== Cavia porcellus Uncharacterized protein (VMP1) ==

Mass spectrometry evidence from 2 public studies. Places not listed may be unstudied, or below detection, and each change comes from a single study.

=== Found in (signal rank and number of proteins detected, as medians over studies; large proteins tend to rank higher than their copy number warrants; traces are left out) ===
- choroid | rank 2200 of 6700 (1 study)
- retina | rank 2300 of 6600 (1 study)
- sclera | rank 3300 of 6100 (1 study)

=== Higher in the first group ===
- left ventricle free wall of guinea pig hearts | aortic constriction plus isoproterenol heart failure vs sham control | 1.4× (n=4)